# TG 60:8

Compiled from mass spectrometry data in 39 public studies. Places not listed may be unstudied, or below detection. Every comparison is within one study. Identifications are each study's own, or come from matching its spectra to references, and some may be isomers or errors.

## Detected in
* liver (Mus musculus): 6 studies
* blood plasma (Homo sapiens): 5 studies
* blood serum (Homo sapiens): 3 studies
* blood plasma (Mus musculus): 3 studies
* Huh-7 Lok cells (Homo sapiens): 2 studies
* heart (Mus musculus): 2 studies
* kidney (Mus musculus): 2 studies
* sciatic nerve (Mus musculus): 2 studies
* skeletal muscle (Mus musculus): 2 studies
* Huh7 cells (Homo sapiens): 1 study
* GSC 8-11 cells (Homo sapiens): 1 study
* BT-549 cells (Homo sapiens): 1 study
* subcutaneous adipose tissue (Homo sapiens): 1 study
* visceral adipose tissue (Homo sapiens): 1 study
* prostate (Homo sapiens): 1 study
* hepatocytes (Homo sapiens): 1 study
* HCT116 cells (Homo sapiens): 1 study
* aortic valve (Homo sapiens): 1 study
* Hep3B cells (Homo sapiens): 1 study
* A549 cells (Homo sapiens): 1 study
* juvenile whole animal (Metacarcinus magister): 1 study
* retina (Mus musculus): 1 study
* dorsal root ganglion (Mus musculus): 1 study
* epididymal adipose tissue (Mus musculus): 1 study
* cerebral cortex (Mus musculus): 1 study
* blood serum (Mus musculus): 1 study
* blood plasma (Rattus norvegicus): 1 study
* supraspinatus muscle (Rattus norvegicus): 1 study
* distal colon (Rattus norvegicus): 1 study
* colon (Rattus norvegicus): 1 study
* intestinal neoplasm (Rattus norvegicus): 1 study
* blood serum (Rattus norvegicus): 1 study

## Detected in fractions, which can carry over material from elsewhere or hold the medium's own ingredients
* blood plasma, lipoprotein fractions (Mus musculus): 1 study

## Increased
* human A549 lung adenocarcinoma cells; 20% FBS vs 10% FBS: 2.1-fold (n=6)
* tricuspid aortic valve tissue from female patients with fibro-calcific aortic valve disease; calcific vs mildly diseased section: 2.2-fold (n=6)
* bicuspid aortic valve tissue from male patients with fibro-calcific aortic valve disease; calcific vs mildly diseased section: 2.1-fold (n=4)
* blood plasma of male C57BL/6 mice; diet reversal to 10% fat vs continued high-fat diet, both with streptozotocin, at 24 weeks: 2.2-fold (n=9)
* colon of rats; fish oil vs no fish oil, both with AOM: 3.6-fold (n=3)
* distal colon of rats; fish oil vs no fish oil, without tumor: 3.2-fold (n=3)
* dorsal root ganglia of male C57BL/6 mice; high-fat diet vs control diet, at 16 weeks: 1.9-fold (n=10)
* human HCT 116 colon carcinoma cells; outer layer of 3D spheroid vs 2D monolayer: 16-fold (n=4)
* human Hep3B cells expressing wild-type PNPLA3; oleic acid (24 h) vs basal medium, in wild-type PNPLA3 cells: 4.6-fold (n=12)
* human Hep3B cells expressing PNPLA3(I148M); oleic acid (24 h) vs basal medium, in PNPLA3(I148M) cells: 3-fold (n=12)
* left supraspinatus muscle of rats; 10 days after rotator cuff tear vs before tear: 2.6-fold (n=5)
* left supraspinatus muscle of rats; 60 days after rotator cuff tear vs before tear: 3.3-fold (n=5)

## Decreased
* blood plasma of male C57BL/6 mice; high-fat diet vs control diet, at 16 weeks: 2.6-fold (n=10)
* plasma of female mice with experimental autoimmune encephalomyelitis; lauric acid-rich diet vs normal chow, both with vehicle: 4.1-fold (n=9)
* blood plasma of Ldlr-/- mice fed a high-fat diet enriched in trans unsaturated fatty acids; myriocin vs no myriocin, both on trans-unsaturated high-fat diet: 1.6-fold (n=10)
* blood plasma of Ldlr-/- mice fed a high-fat diet enriched in trans unsaturated fatty acids vs blood plasma of Ldlr-/- mice fed a high-fat diet enriched in cis unsaturated fatty acids; trans vs cis unsaturated high-fat diet: 1.8-fold (n=10)
* liver of Ldlr-/- mice; trans-fatty-acid vs cis-fatty-acid high-fat diet: 3.6-fold (n=10)